**Cellulose synthase (LOC100810567) in Glycine max [I1JUE0]**

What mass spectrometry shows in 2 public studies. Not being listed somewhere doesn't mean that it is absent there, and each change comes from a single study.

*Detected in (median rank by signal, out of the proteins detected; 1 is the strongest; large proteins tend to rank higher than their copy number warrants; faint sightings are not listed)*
- root: no. 1300 of 5500 (1 study)
- radicle: no. 1100 of 3100 (1 study)

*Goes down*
- flooding (2 days) vs non-flooded, in wild type, in roots including hypocotyl of 4-day-old soybean seedlings, cultivar Enrei: 2.7x (n=3)
- flooding (2 days) vs non-flooded, in mutant line, in roots including hypocotyl of 4-day-old soybean seedlings, flooding-tolerant mutant line: 3.4x (n=3)